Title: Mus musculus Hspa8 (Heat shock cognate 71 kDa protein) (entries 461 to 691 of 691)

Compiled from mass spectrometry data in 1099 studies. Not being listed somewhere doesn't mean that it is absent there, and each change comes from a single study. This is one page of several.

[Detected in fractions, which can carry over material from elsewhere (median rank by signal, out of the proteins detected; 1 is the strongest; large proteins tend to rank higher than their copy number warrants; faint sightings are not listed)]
4T1 cells, small extracellular vesicles — rank 18 of 3300 (2 studies, 14 to 21)
kidney, nuclear extract — rank 26 of 7200 (1 study)
SCLC cells, extracellular vesicles — rank 15 of 2300 (1 study)
9091 pancreatic cancer cells, culture medium — rank 18 of 2700 (1 study)
cerebral cortex, synaptosomes — rank 24 of 4800 (3 studies, 16 to 43)
dermal microvascular endothelial cells, extracellular vesicles — rank 20 of 3300 (1 study)
T-cell blasts, T-cell immunological synaptosomes — rank 20 of 3300 (1 study)
liver, extracellular vesicles — rank 13 of 1400 (1 study)
67NR cells, extracellular vesicles — rank 8 of 510 (1 study)
heart left ventricle, soluble fraction — rank 22 of 3800 (1 study)
spinal cord, insoluble fraction — rank 22 of 3800 (1 study)
4T1 cells, extracellular vesicles — rank 12 of 1100 (1 study)
intestinal organoids, mitochondria — rank 19 of 2700 (1 study)
liver, post-nuclear supernatant — rank 23 of 3800 (1 study)
cultured cancer cell lines, extracellular vesicles — rank 14 of 1400 (1 study)
cerebellum, synaptic membranes — rank 21 of 3000 (1 study)
brain and spinal cord, myelin — rank 26 of 4400 (1 study)
prefrontal cortex, synaptic membranes — rank 22 of 3100 (1 study)
bone marrow-derived macrophages, culture medium — rank 14 of 1200 (1 study)
liver, cytoplasm — rank 33 of 6600 (1 study)
cerebral cortex, synaptic membranes — rank 14 of 1100 (1 study)
cerebral cortex, synaptic fraction — rank 17 of 1700 (1 study)
liver, nuclear extract — rank 34 of 6500 (1 study)
hippocampus, FACS-sorted mossy fiber synaptosomes — rank 21 of 2400 (1 study)
brain endothelial cells, extracellular vesicles — rank 30 of 4900 (1 study)
RAW264.7 cells, exosomes — rank 12 of 790 (1 study)
C2C12 cells, nucleus — rank 33 of 5800 (1 study)
brain endothelial cells, culture medium — rank 20 of 2000 (1 study)
bone marrow-derived macrophages, extracellular vesicles — rank 13 of 830 (1 study)
inferior colliculus, synaptosome-enriched P2 fraction — rank 31 of 4700 (1 study)
cancer-associated fibroblasts, culture medium — rank 27 of 3400 (1 study)
hepatic stellate cells, membranes — rank 29 of 3900 (1 study)
skeletal muscle, cytosol — rank 18 of 1500 (1 study)
striatum, synaptosomes — rank 31 of 4300 (2 studies, 14 to 48)
bone marrow neutrophils, neutrophil extracellular traps (Mus musculus with SFTS virus) — rank 31 of 4200 (1 study)
embryonic stem cells, ribosome-associated proteins — rank 13 of 730 (1 study)
hippocampus, P2 membrane fraction — rank 26 of 2900 (1 study)
brain, synaptosomes — rank 21 of 1800 (1 study)
gonadal white adipocytes, culture medium — rank 41 of 6900 (1 study)
pancreatic cancer cell lines, culture medium — rank 13 of 650 (1 study)
synaptosomes — rank 24 of 2300 (2 studies, 21 to 28)
retina outer nuclear layer, outer nuclear layer — rank 29 of 3200 (1 study)
hippocampus, soluble fraction — rank 20 of 1500 (1 study)
triceps brachii muscle, soluble fraction — rank 14 of 720 (1 study)
MIN6 cells, extracellular vesicles — rank 17 of 1100 (1 study)
cortical neuron soma, soma — rank 40 of 5800 (1 study)
hippocampus, synaptosomes — rank 33 of 3900 (6 studies, 14 to 57)
hippocampus, synaptic membranes — rank 30 of 2900 (1 study)
retina photoreceptor segments, photoreceptor segments — rank 31 of 3000 (1 study)
brain, mitochondria — rank 28 of 2400 (3 studies, 21 to 190)
iKras PDAC cells, OOPS organic phase — rank 30 of 2600 (1 study)
bone marrow-derived macrophages, phagosomes — rank 27 of 2100 (1 study)
embryonic fibroblasts, culture medium — rank 28 of 2300 (2 studies, 21 to 35)
cortical neurons, axons — rank 20 of 1100 (1 study)
bone marrow neutrophils, neutrophil extracellular traps — rank 41 of 4600 (1 study)
Neuro-2a cells, insoluble fraction — rank 17 of 800 (1 study)
3T3-J2 fibroblasts, culture medium — rank 20 of 1100 (1 study)
cortical cultures, culture medium — rank 31 of 2500 (1 study)
8661 pancreatic cancer cells, culture medium — rank 32 of 2600 (1 study)
brain, membranes — rank 38 of 3700 (4 studies, 8 to 55)
fibroblasts, culture medium — rank 28 of 1900 (2 studies, 16 to 39)
Engelbreth-Holm-Swarm sarcoma, extracellular matrix — rank 26 of 1600 (1 study)
cortical neuron neurites, neurites — rank 44 of 4500 (1 study)
gastrocnemius muscle, soluble fraction — rank 43 of 4300 (1 study)
C2C12 cells, extracellular vesicles — rank 16 of 540 (1 study)
striatum, crude synaptosomes — rank 20 of 830 (1 study)
dental epithelium, cytoplasm — rank 20 of 790 (1 study)
lung, soluble fraction — rank 31 of 1900 (1 study)
embryonic stem cells, chromatin — rank 44 of 3400 (6 studies, 13 to 190)
liver, pericentric heterochromatin — rank 35 of 2100 (1 study)
cerebellar neurons, axons — rank 26 of 1100 (1 study)
macrophages, ribosomes — rank 30 of 1400 (1 study)
hippocampus, autophagic vesicles — rank 34 of 1800 (1 study)
brain, amyloid plaques — rank 20 of 610 (1 study)
bone marrow-derived dendritic cells, phagosomes — rank 39 of 2300 (1 study)
brain, pericentric heterochromatin — rank 44 of 2800 (1 study)
lung, integral membranes — rank 39 of 2200 (1 study)
spleen, integral membranes — rank 40 of 2200 (1 study)
kidney, extracted fraction — rank 41 of 2300 (1 study)
lung, insoluble fraction — rank 38 of 2000 (1 study)
striatum, extracellular vesicles — rank 25 of 790 (1 study)
liver, extracellular matrix — rank 48 of 2800 (1 study)
forebrain, integral membranes — rank 40 of 1900 (1 study)
heart, membranes — rank 58 of 3800 (2 studies, 44 to 71)
T cells, extracellular vesicles — rank 24 of 620 (1 study)
primary hepatocytes, culture medium — rank 52 of 2900 (1 study)
skeletal muscle, soluble fraction — rank 54 of 3100 (1 study)
pancreatic cancer cells, cell surface — rank 24 of 590 (1 study)
striatum, synaptic mitochondria — rank 32 of 1000 (1 study)
striatum, synaptic membranes — rank 52 of 2700 (2 studies, 43 to 61)
Matrigel, extracellular matrix — rank 22 of 460 (1 study)
skeletal muscle, insoluble fraction — rank 43 of 1800 (1 study)
embryonic fibroblasts, chromatin gradient fraction 5 — rank 25 of 570 (1 study)
splenic dendritic cells, intracellular compartment — rank 40 of 1500 (1 study)
RAW264.7 cells, extracellular vesicles — rank 32 of 930 (1 study)
mouse embryonic fibroblasts, extracellular vesicles — rank 22 of 380 (1 study)
embryonic stem cells, cell surface — rank 36 of 1000 (1 study)
heart, decellularized extracellular matrix — rank 58 of 2600 (1 study)
forebrain excitatory neurons, nucleus — rank 54 of 2100 (1 study)
liver, membranes — rank 69 of 3500 (1 study)
primary hepatocytes, insoluble fraction — rank 56 of 2200 (1 study)
brain, extracellular vesicles — rank 43 of 1300 (5 studies, 4 to 120)
primary neurons, culture medium — rank 26 of 470 (1 study)
intestine, integral membranes — rank 54 of 1900 (1 study)
embryonic stem cells, acid-extracted histones — rank 34 of 720 (2 studies, 17 to 50)
urinary bladder, integral membranes — rank 55 of 1800 (1 study)
iKras PDAC cells, RNA-bound proteins (OOPS interface) — rank 60 of 2200 (1 study)
kidney, integral membranes — rank 54 of 1700 (1 study)
placenta, extracellular vesicles — rank 47 of 1200 (1 study)
lens, cytoskeleton — rank 19 of 200 (1 study)
cortical neurons, membranes — rank 60 of 1900 (1 study)
embryonic fibroblasts, cell surface — rank 43 of 970 (2 studies, 8 to 78)
lens, membranes — rank 25 of 330 (1 study)
prostate dorsolateral lobe, extracellular matrix — rank 49 of 1200 (1 study)
retina, membranes — rank 75 of 2600 (2 studies, 28 to 120)
skeletal muscle, myofibrillar fraction — rank 48 of 1100 (1 study)
triceps brachii muscle, myofibrillar fraction — rank 32 of 460 (1 study)
pancreatic ductal adenocarcinoma cells, integrin adhesion complexes — rank 31 of 420 (1 study)
pluripotent stem cells, chromatin — rank 110 of 5600 (1 study)
mast cells, secretome — rank 28 of 340 (1 study)
tail tendon, soluble fraction — rank 78 of 2600 (1 study)
embryonic stem cells, mitotic chromosomes — rank 87 of 3100 (1 study)
embryonic tissues, ribosomes — rank 38 of 570 (1 study)
dermal fibroblasts, culture medium — rank 36 of 510 (3 studies, 23 to 55)
brain, mitochondrial-derived vesicles — rank 29 of 330 (1 study)
embryonic fibroblasts, chromatin gradient fraction 4 — rank 70 of 1900 (1 study)
leptotene/zygotene spermatocytes, chromatin — rank 66 of 1700 (1 study)
splenic dendritic cells, plasma membrane — rank 60 of 1400 (1 study)
AML12 cells, extracellular vesicles — rank 25 of 240 (1 study)
neocortex, 80S ribosomes — rank 80 of 2200 (1 study)
sciatic nerve, myelin — rank 55 of 1000 (1 study)
dental epithelium, nucleus — rank 78 of 2000 (1 study)
MC3T3-E1 osteoblasts, extracellular vesicles — rank 46 of 650 (1 study)
skeletal muscle, integral membranes — rank 61 of 1100 (1 study)
embryonic fibroblasts, chromatin gradient fraction 2 — rank 81 of 1900 (1 study)
mast cell intracellular traps, secretome — rank 39 of 440 (1 study)
heart, integral membranes — rank 67 of 1100 (1 study)
neocortex, polysomes — rank 91 of 2000 (1 study)
hippocampus, plaque penumbra 2 — rank 47 of 440 (1 study)
blood serum, extracellular vesicles (Mus musculus with Leishmania infantum) — rank 38 of 280 (1 study)
embryonic fibroblasts, chromatin gradient fraction 3 — rank 73 of 990 (1 study)
hippocampus, senile plaques — rank 38 of 250 (1 study)
brain, myelin — rank 65 of 640 (5 studies, 10 to 78)
hippocampus, plaque penumbra 1 — rank 49 of 360 (1 study)
reprogrammed hepatocytes, culture medium — rank 110 of 1700 (1 study)
pancreatic stellate cells, culture medium — rank 45 of 260 (1 study)
tail tendon, high salt/SDS extract — rank 96 of 1100 (1 study)
lung, extracellular vesicles — rank 170 of 2600 (1 study)
pachytene/diplotene/diakinesis spermatocytes, chromatin — rank 150 of 2000 (1 study)
bronchoalveolar lavage fluid, extracellular vesicles — rank 64 of 330 (1 study)
keratinocytes, culture medium — rank 72 of 330 (1 study)
forebrain, ribosome-enriched fraction — rank 87 of 400 (1 study)
MC3T3-E1 cells, matrix vesicles — rank 180 of 1600 (1 study)
liver, mitochondria — rank 200 of 1800 (8 studies, middle half 110 to 310)
brain, RNA-bound proteins (XRNAX) — rank 140 of 670 (1 study)
brown adipose tissue, mitochondria — rank 180 of 1100 (6 studies, 66 to 230)
heart, mitochondria — rank 200 of 1300 (10 studies, middle half 180 to 230)
COPI vesicles — rank 140 of 560 (1 study)
blood plasma, extracellular vesicles — rank 220 of 1200 (2 studies, 77 to 360)
kidney, mitochondria — rank 250 of 1600 (1 study)
brown adipocytes, mitochondria — rank 390 of 3200 (1 study)
adipocytes, extracellular vesicles — rank 320 of 1800 (1 study)
M1 myeloid leukemia cells, cell surface — rank 230 of 800 (1 study)
skeletal muscle, mitochondria — rank 280 of 1000 (1 study)
kidney tubular epithelial cells, mitochondria — rank 380 of 1400 (1 study)

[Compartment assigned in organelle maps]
cytosol — E14TG2a cells, RAW264.7 cells

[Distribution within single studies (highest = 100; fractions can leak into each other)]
brain 100, liver 71, kidney 57
thymus 100, lung 90, spleen 80, kidney 39
liver nucleus 100, brain nucleus 92, liver pericentric heterochromatin 60, brain pericentric heterochromatin 39
skeletal muscle 100, brain 76, heart 72, liver 59, down to small intestine 23
fractions of neural stem cells: cytosol 100, whole 58, nucleus 35
fractions of 4T1 cells: motile vesicles 100, small extracellular vesicles 74, blebbisomes 50, large extracellular vesicles 42, down to 2800 g pellet 33

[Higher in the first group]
obese vs lean mice, SEC-isolated AdEVs [adipocyte-derived extracellular vesicles from epididymal white adipose tissue of male C57BL/6J mice, isolated by size-exclusion chromatography]: 1.9× (n=4)
activated vs naive [primary B cells from mouse lymph nodes]: 2.3× (n=3)
LPS and IL-4 (24 h) vs naive [CD19+ B cells sorted from lymph nodes of adult C57BL/6 mice]: 2.1× (n=3)
anti-CD40 + IL-4 (40 h) vs naive [B cells purified from lymph nodes of adult C57BL/6 mice]: 1.5× (n=3)
anti-IgM (40 h) vs naive [B cells purified from lymph nodes of adult C57BL/6 mice]: 1.9× (n=3)
anti-IgM + anti-CD40 (40 h) vs naive [B cells purified from lymph nodes of adult C57BL/6 mice]: 2.1× (n=3)
anti-IgM + anti-CD40 + IL-4 (40 h) vs naive [B cells purified from lymph nodes of adult C57BL/6 mice]: 1.9× (n=3)
anti-IgM + IL-4 (40 h) vs naive [B cells purified from lymph nodes of adult C57BL/6 mice]: 1.7× (n=3)
LPS (4 h) vs saline [top7-abundant-protein-depleted plasma of C57BL/6J mice]: 3.8× (n=3)
Candida albicans infection vs naive, in wild-type mice [blood plasma of C57BL/6J wild-type mice]: 4.4× (n=6)
yeast infection (72 h) vs naive, in wild-type mice [blood plasma of 8-week-old C57BL/6J wild-type mice]: 4.4× (n=6)
5 days after Trypanosoma brucei brucei infection vs before infection, in haptoglobin-knockout mice [blood plasma of haptoglobin-knockout mice]: 3.3× (n=4)
12 days after Trypanosoma brucei brucei infection vs before infection, in haptoglobin-knockout mice [blood plasma of haptoglobin-knockout mice]: 1.6× (n=3)
malaria-associated ARDS at 7 days post-infection vs uninfected control [serum of adult male DBA/2 mice]: 18× (n=4)
malaria-associated ARDS at 9 days post-infection vs uninfected control [serum of adult male DBA/2 mice]: 15× (n=4)
malaria-associated ARDS at 7 days post-infection vs uninfected control [TCA/acetone-precipitated serum of adult male DBA/2 mice]: 13× (n=4)
malaria-associated ARDS at 9 days post-infection vs uninfected control [TCA/acetone-precipitated serum of adult male DBA/2 mice]: 12× (n=4)
cold (6 °C) for 7 days vs thermoneutrality (30 °C) [crude mitochondrial fraction from brown adipose tissue of adult mice]: 1.8× (n=3)
24 h anti-CD3/CD28 activation vs resting, wild type [naive CD4 T cells sorted from lymph nodes of mice]: 1.6× (n=3)
18 months vs 3 months of age, A30P transgenic [cerebrospinal fluid of mice]: 2.9× (n=6)
heterozygous Chchd10 mutant knock-in vs wild type [heart tissue of mice]: 1.3× (n=4)
6-AN/Cys@ZIF-8 (24 h) vs untreated [mouse Hepa1-6 hepatoma cells]: 1.5× (n=4)
MYC-driven hepatocellular carcinoma (MYC on) vs normal liver (MYC off) [liver of LAP-tTA/tetO-MYC mice]: 3.4× (n=9)
IL-4 and IL-33 vs untreated [cultured primary mouse mast cells]: 1.8× (n=4)
IgE, IL-4 and IL-33 vs untreated [cultured primary mouse mast cells]: 1.9× (n=4)
24 h activation with anti-CD3/CD28 vs resting, young mice [naive CD4+ T cells purified from spleens of mice]: 1.9× (n=3)
postnatal day 5 vs day 2 [oocytes isolated from mouse ovaries]: 3× (n=6)
beta-cell Vps41 knockout vs floxed control [pancreatic islets of female mice]: 1.6× (n=3)
IFN-γ activation vs resting [phagosomes isolated from RAW264.7 mouse macrophages]: 1.6× (n=3)
homozygous R349P desmin knock-in vs wild type, type I fibers [laser-microdissected type I fibers of soleus and tibialis anterior muscle from mice]: 1.5× (n=3)
corneal abrasion (18 h) vs basal, in Pax6+/+ mice [tears of adult female mice]: 2.1× (n=5)
corneal abrasion (18 h) vs basal, in Pax6+/- mutant mice [tears of adult male mice]: 2× (n=5)

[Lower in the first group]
Eif4a1 knockout vs wild type [splenic B cells from Cd23-cre mice activated for 24 h on CD40L-expressing feeder cells with IL-4]: 1.5× (n=3)
Compound 27 Elovl1 inhibitor (7 days) vs vehicle [membrane fraction of bone marrow cells from INR leukemic mice co-cultured with bone marrow endothelial cells]: 2.7× (n=3)
COX10 knockout vs wild type [gastrocnemius muscle of adult male mice]: 1.7× (n=3)
Apc/Smad4 intestinal cancer cachexia vs wild-type littermates, females [liver of C57BL/6N-background mice]: 1.4× (n=2)
4F mini-oocytes (day 21) vs in vivo fully grown oocytes [oocyte-like cells (mini-oocytes) induced in culture from mouse embryonic stem cells vs fully grown oocytes collected from ovaries of mice]: 1.6× (n=3)
8F mini-oocytes (day 21) vs in vivo fully grown oocytes [oocyte-like cells (mini-oocytes) induced in culture from mouse embryonic stem cells vs fully grown oocytes collected from ovaries of mice]: 1.7× (n=3)

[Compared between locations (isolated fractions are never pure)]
MoVes vs small EVs [extracellular vesicles from mouse 4T1 breast cancer cells]: 1.5× higher (n=3)
MoVes vs large EVs [extracellular vesicles from mouse 4T1 breast cancer cells]: 2.1× higher (n=3)
brain capillary fraction vs whole brain lysate [Mus musculus]: 2.9× lower (n=4)
kidney vs brain [Mus musculus]: 1.8× lower (n=2)
kidney vs brain [Mus musculus]: 1.5× lower (n=2)
liver vs brain [Mus musculus]: 1.4× lower (n=2)
lung vs kidney [Mus musculus]: 2.1× higher (n=3)
lung vs liver [Mus musculus membranes]: 1.8× lower (n=3)
nucleus vs whole cell input [mouse neural stem cells]: 1.7× lower (n=4)
nucleus vs cytosol [mouse neural stem cells]: 3× lower (n=4)
pDC vs cDC1 [Mus musculus]: 1.6× lower (n=4)
preCFU-E vs preMegE, both wild type [Mus musculus]: 1.5× higher (n=3)
right atrium vs right ventricle [heart tissue of mice]: 1.5× lower (n=3)
TIS vs parental cell lysate [Mus musculus T-cell blasts]: 1.6× higher (n=3)
exosomes vs parental cell lysate [Mus musculus T-cell blasts]: 3× higher (n=3)
TIS vs parental cell lysate [Mus musculus T-cell blasts]: 1.7× higher (n=3)
exosomes vs parental cell lysate [Mus musculus T-cell blasts]: 1.9× higher (n=3)

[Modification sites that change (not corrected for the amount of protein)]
K56 ubiquitination (K-GG remnant) (P63017): high-fat diet-induced obesity vs lean chow diet [epididymal white adipose tissue of male C57BL/6J mice]: 1.9× lower (n=3)
S362 phosphorylation (P63017): human ULK1 re-expression vs vector control, both starved in HBSS [ULK1/ULK2 double knockout mouse embryonic fibroblasts]: 4.3× higher (n=5)
S362 phosphorylation (P63017): 32 °C vs 37 °C, both in 350 mOsm/l medium [quiescent primary lung fibroblasts from mice, grown to confluence in culture]: 1.4× lower (n=2)
S544 phosphorylation (P63017): pilocarpine-induced status epilepticus vs mock treatment, both 24 h after, diazepam given to both [hippocampus of adult male C57BL/6N mice]: 1.8× higher (n=4)